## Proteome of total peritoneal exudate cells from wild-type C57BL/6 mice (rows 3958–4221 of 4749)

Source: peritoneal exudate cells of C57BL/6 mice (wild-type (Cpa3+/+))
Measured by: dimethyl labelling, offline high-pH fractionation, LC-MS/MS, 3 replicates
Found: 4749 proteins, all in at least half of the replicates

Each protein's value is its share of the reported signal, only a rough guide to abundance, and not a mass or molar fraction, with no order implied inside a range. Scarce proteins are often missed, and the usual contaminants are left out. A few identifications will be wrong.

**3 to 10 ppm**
Gene name	Description
Abcb1b	ATP-dependent translocase ABCB1
Akap9	A-kinase anchor protein 9
Aldh1b1	Aldehyde dehydrogenase X, mitochondrial
Aldoc	Fructose-bisphosphate aldolase C
Alg9	Alpha-1,2-mannosyltransferase ALG9
Alkbh5	RNA demethylase ALKBH5
Ap1s1	AP-1 complex subunit sigma-1A
Arfgap3	ADP-ribosylation factor GTPase-activating protein 3
Arsb	Arylsulfatase B
Bckdk	Branched-chain alpha-ketoacid dehydrogenase kinase
Bicd2	Protein bicaudal D homolog 2
Bloc1s4	Biogenesis of lysosome-related organelles complex 1 subunit 4
Brd7	Bromodomain-containing protein 7
Bysl	Bystin
Cd19	B-lymphocyte antigen CD19
Cd2bp2	CD2 antigen cytoplasmic tail-binding protein 2
Cdc42ep4	Cdc42 effector protein 4
Cdk6	Cyclin-dependent kinase 6
Cdyl	Chromodomain Y-like protein
Cep43	Centrosomal protein 43
Chmp2b	Charged multivesicular body protein 2b
Ciapin1	Anamorsin
Cib1	Calcium and integrin-binding protein 1
Cic	Protein capicua homolog
Clasp1	CLIP-associating protein 1
Coa6	Cytochrome c oxidase assembly factor 6 homolog
Commd1	COMM domain-containing protein 1
Commd6	COMM domain-containing protein 6
Commd8	COMM domain-containing protein 8
Coq8a	Atypical kinase COQ8A, mitochondrial
Cpne2	Copine-2
Cpsf4	Cleavage and polyadenylation specificity factor subunit 4
Cryzl2	Quinone oxidoreductase-like protein 2
Ctsl	Procathepsin L
Ctu2	Cytoplasmic tRNA 2-thiolation protein 2
Ddx20	Probable ATP-dependent RNA helicase DDX20
Ddx31	ATP-dependent DNA helicase DDX31
Degs1	Sphingolipid delta(4)-desaturase DES1
Dhx16	Pre-mRNA-splicing factor ATP-dependent RNA helicase DHX16
Dhx37	DEAH (Asp-Glu-Ala-His) box polypeptide 37
Dnajb12	DnaJ homolog subfamily B member 12
Dnajc17	DnaJ homolog subfamily C member 17
Echdc1	Ethylmalonyl-CoA decarboxylase
Ehmt1	Histone-lysine N-methyltransferase EHMT1
Eif2d	Eukaryotic translation initiation factor 2D
Elf2	ETS-related transcription factor Elf-2
Esf1	ESF1 homolog
Fam210b	Protein FAM210B, mitochondrial
Fam98c	Family with sequence similarity 98, member C
Fhit	Bis(5'-adenosyl)-triphosphatase
Fiz1	Flt3-interacting zinc finger protein 1
Fto	Alpha-ketoglutarate-dependent dioxygenase FTO
Fyco1	FYVE and coiled-coil domain-containing protein 1
Gfm2	Ribosome-releasing factor 2, mitochondrial
Gga3	ADP-ribosylation factor-binding protein GGA3
Gipc1	PDZ domain-containing protein GIPC1
Gnb4	Guanine nucleotide-binding protein subunit beta-4
Gps2	G protein pathway suppressor 2
Grap	GRB2-related adapter protein
Gss	Glutathione synthetase
Gstm3	Glutathione S-transferase Mu 3
Gtf2a1	Transcription initiation factor IIA subunit 1
Gtf2e2	General transcription factor IIE subunit 2
Gtf3c4	General transcription factor 3C polypeptide 4
Gxylt1	Glucoside xylosyltransferase 1
Heatr5a	HEAT repeat-containing protein 5A
Heatr6	HEAT repeat-containing protein 6
Helb	DNA helicase B
Hypk	Huntingtin-interacting protein K
Ilkap	Integrin-linked kinase-associated serine/threonine phosphatase 2C
Impa2	Inositol monophosphatase 2
Inpp4a	Inositol polyphosphate-4-phosphatase type I A
Ints1	Integrator complex subunit 1
Ints8	Integrator complex subunit 8
Ipo11	Importin-11
Irgm2	Immunity-related GTPase family M protein 2
Isg15	Ubiquitin-like protein ISG15
Itga2	Integrin alpha-2
Itih4	Inter alpha-trypsin inhibitor, heavy chain 4
Kif1c/Kif1a/Kif1b	Kinesin-like protein KIF1C
Kifbp	KIF-binding protein
Kmt2b	Histone-lysine N-methyltransferase 2B
Lama5	Laminin subunit alpha-5
Lancl2	LanC-like protein 2
Larp4	La-related protein 4
Lat2	Linker for activation of T-cells family member 2
Leo1	RNA polymerase-associated protein LEO1
Map4k4	Mitogen-activated protein kinase kinase kinase kinase 4
Mettl2	tRNA N(3)-cytidine methyltransferase METTL2
Mfsd6	Major facilitator superfamily domain-containing protein 6
Mre11	Double-strand break repair protein MRE11
Mrpl22	Large ribosomal subunit protein uL22m
Mrpl4	Large ribosomal subunit protein uL4m
Mrps6	Small ribosomal subunit protein bS6m
Mrps9	Small ribosomal subunit protein uS9m
Mt1	Metallothionein-1
Mtmr6	Phosphatidylinositol-3,5-bisphosphate 3-phosphatase MTMR6
Mtpap	Poly(A) RNA polymerase, mitochondrial
Myd88	Myeloid differentiation primary response protein MyD88
Myom2	Myomesin 2
Nagpa	N-acetylglucosamine-1-phosphodiester alpha-N-acetylglucosaminidase
Naprt	Nicotinate phosphoribosyltransferase
Nav1	Neuron navigator 1
Ncoa7	Nuclear receptor coactivator 7
Nkap/Nkapl	NF-kappa-B-activating protein
Nop9	Nucleolar protein 9
Nsrp1	Nuclear speckle splicing regulatory protein 1
Nubp1	Cytosolic Fe-S cluster assembly factor NUBP1
Nudt9	ADP-ribose pyrophosphatase, mitochondrial
P01881	Ig delta chain C region secreted form
Pank4	4'-phosphopantetheine phosphatase
Parp9	Protein mono-ADP-ribosyltransferase PARP9
Pcf11	Pre-mRNA cleavage complex 2 protein Pcf11
Pex5	Peroxisomal targeting signal 1 receptor
Pfkm	ATP-dependent 6-phosphofructokinase, muscle type
Phc2	Polyhomeotic-like protein 2
Plod1	Procollagen-lysine,2-oxoglutarate 5-dioxygenase 1
Plscr1	Phospholipid scramblase 1
Pnisr	Arginine/serine-rich protein PNISR
Polr2m	DNA-directed RNA polymerase II subunit GRINL1A
Ppfibp1	Liprin-beta-1
Ppil4	Peptidyl-prolyl cis-trans isomerase-like 4
Ptpn9	Tyrosine-protein phosphatase non-receptor type 9
Pum2	Pumilio homolog 2
Rab22a	Ras-related protein Rab-22A
Rab37	Ras-related protein Rab-37
Rad1	Cell cycle checkpoint protein RAD1
Ralgps2	Ras-specific guanine nucleotide-releasing factor RalGPS2
Rapgef6	Rap guanine nucleotide exchange factor (GEF) 6
Rnaseh2a	Ribonuclease H2 subunit A
Rnf13	E3 ubiquitin-protein ligase RNF13
Rnf2	E3 ubiquitin-protein ligase RING2
Rpp38	Ribonuclease P protein subunit p38
Rptor	Regulatory-associated protein of mTOR
Runx1	Runt-related transcription factor 1
Ryr1	Ryanodine receptor 1
Sbno1	Protein strawberry notch homolog 1
Scfd2	Sec1 family domain-containing protein 2
Scyl1	N-terminal kinase-like protein
Sdad1	Protein SDA1 homolog
Setd3	Actin-histidine N-methyltransferase
Shank3	SH3 and multiple ankyrin repeat domains protein 3
Slc38a10	Solute carrier family 38 member 10
Slc9a9	Sodium/hydrogen exchanger 9
Smad2	Mothers against decapentaplegic homolog 2
Smarcd1	SWI/SNF-related matrix-associated actin-dependent regulator of chromatin subfamily D member 1
Snx20	Sorting nexin-20
Snx8	Sorting nexin-8
Spart	Spartin
Srd5a3	Polyprenal reductase
Ssh1	Protein phosphatase Slingshot homolog 1
Stat2	Signal transducer and activator of transcription
Stx16	Syntaxin-16
Stx17	Syntaxin-17
Stxbp5	Syntaxin-binding protein 5
Supt4h1b/Supt4h1a	Transcription elongation factor SPT4-B
Swi5	DNA repair protein SWI5 homolog
Tab1	TGF-beta-activated kinase 1 and MAP3K7-binding protein 1
Taf6	Transcription initiation factor TFIID subunit 6
Tasor	Protein TASOR
Tbcel	Tubulin-specific chaperone cofactor E-like protein
Tbp/Tbpl2	TATA-box-binding protein
Thoc5	THO complex subunit 5 homolog
Tmub1	Transmembrane and ubiquitin-like domain-containing protein 1
Tnrc6b	Trinucleotide repeat-containing gene 6B protein
Top3b	DNA topoisomerase 3-beta-1
Tor1b	Torsin-1B
Trappc2l	Trafficking protein particle complex subunit 2-like protein
Trpv2	Transient receptor potential cation channel subfamily V member 2
Ttf1	Transcription termination factor 1
Tubgcp2	Gamma-tubulin complex component 2
Uba3	NEDD8-activating enzyme E1 catalytic subunit
Ubap2	Ubiquitin-associated protein 2
Usp10	Ubiquitin carboxyl-terminal hydrolase 10
Utp15	U3 small nucleolar RNA-associated protein 15 homolog
Vrk2	Serine/threonine-protein kinase VRK2
Wdr45b	WD repeat domain phosphoinositide-interacting protein 3
Wdr81	WD repeat-containing protein 81
Zc3h7a	Zinc finger CCCH type containing 7 A
Znrd2	Protein ZNRD2

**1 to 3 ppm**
Gene name	Description
Adam15	Disintegrin and metalloproteinase domain-containing protein 15
Agap2	Arf-GAP with GTPase, ANK repeat and PH domain-containing protein 2
Arsg	Arylsulfatase G
Atad2b	ATPase family, AAA domain containing 2B
Bcl11a	BCL11 transcription factor A
Bltp3b	Bridge-like lipid transfer protein family member 3B
Bms1	BMS1 homolog, ribosome assembly protein (Yeast)
C2cd2l	Phospholipid transfer protein C2CD2L
Carmil2	Capping protein, Arp2/3 and myosin-I linker protein 2
Casp7	Caspase-7
Cbll1	E3 ubiquitin-protein ligase Hakai
Chd1	Chromodomain-helicase-DNA-binding protein 1
Ciao3	Cytosolic iron-sulfur assembly component 3
Clcn7	H(+)/Cl(-) exchange transporter 7
Cnot11	CCR4-NOT transcription complex subunit 11
Cytip	Cytohesin-interacting protein
Dcaf13	DDB1- and CUL4-associated factor 13
Ddx51	ATP-dependent RNA helicase DDX51
Dhrs7b	Dehydrogenase/reductase SDR family member 7B
Dhx58	ATP-dependent RNA helicase DHX58
Dph5	Diphthine methyl ester synthase
Eif4ebp1	Eukaryotic translation initiation factor 4E-binding protein 1
Epdr1	Mammalian ependymin-related protein 1
Ergic3	Endoplasmic reticulum-Golgi intermediate compartment protein 3
Frmd4a	FERM domain-containing protein 4A
Gdap2	Ganglioside-induced differentiation-associated protein 2
Gla	Alpha-galactosidase A
Gnpda2	Glucosamine-6-phosphate deaminase 2
Gpalpp1	GPALPP motifs-containing protein 1
Grk5	G protein-coupled receptor kinase 5
Grwd1	Glutamate-rich WD repeat-containing protein 1
Impact	Protein IMPACT
Irf2bpl	Probable E3 ubiquitin-protein ligase IRF2BPL
Keap1	Kelch-like ECH-associated protein 1
Kyat3	Kynurenine--oxoglutarate transaminase 3
Lrch3	DISP complex protein LRCH3
Mif4gd	MIF4G domain-containing protein
Myo1d	Unconventional myosin-Id
Nadk2	NAD kinase 2, mitochondrial
Nelfcd	Negative elongation factor D
Nfic	Nuclear factor 1 C-type
P18528	Ig heavy chain V region 6.96
Pafah1b2	Platelet-activating factor acetylhydrolase IB subunit alpha2
Pank2	Pantothenate kinase 2, mitochondrial
Pikfyve	1-phosphatidylinositol 3-phosphate 5-kinase
Poglut3	Protein O-glucosyltransferase 3
Pold4	DNA polymerase delta subunit 4
Ppfia1	Ppfia1 protein
Prpf18	Pre-mRNA-splicing factor 18
Rab12	Ras-related protein Rab-12
Rab19	Ras-related protein Rab-19
Retn	Resistin
Rfc5	Replication factor C subunit 5
Rnf31	E3 ubiquitin-protein ligase RNF31
Rngtt	mRNA-capping enzyme
Sap30l	Histone deacetylase complex subunit SAP30L
Sh3pxd2b	SH3 and PX domain-containing protein 2B
Shc1	SHC-transforming protein 1
Slc6a12	Sodium- and chloride-dependent betaine transporter
Stk3	Serine/threonine-protein kinase 3
Syne1	Nesprin-1
Tada1	Transcriptional adapter 1
Taf5	Transcription initiation factor TFIID subunit 5
Taf8	Transcription initiation factor TFIID subunit 8
Tbc1d10b	TBC1 domain family member 10B
Tbc1d8b	TBC1 domain family member 8B
Tdrd7	Tudor domain-containing protein 7
Tfip11	Tuftelin-interacting protein 11
Thtpa	Thiamine-triphosphatase
Timm29	Mitochondrial import inner membrane translocase subunit Tim29
Tmem168	Transmembrane protein 168
Tmem209	Transmembrane protein 209
Trappc1	Trafficking protein particle complex subunit 1
Trappc6b	Trafficking protein particle complex subunit 6B
Trim21	E3 ubiquitin-protein ligase TRIM21
Txlng	Gamma-taxilin
Urb1	Nucleolar pre-ribosomal-associated protein 1
Vezf1	Vascular endothelial zinc finger 1
Vps37a	Vacuolar protein sorting-associated protein 37A
Wdr48	WD repeat-containing protein 48
Yars2	Tyrosine--tRNA ligase, mitochondrial
Yif1a	Protein YIF1A
Zc3hc1	Zinc finger C3HC-type protein 1
Zcchc8	Zinc finger CCHC domain-containing protein 8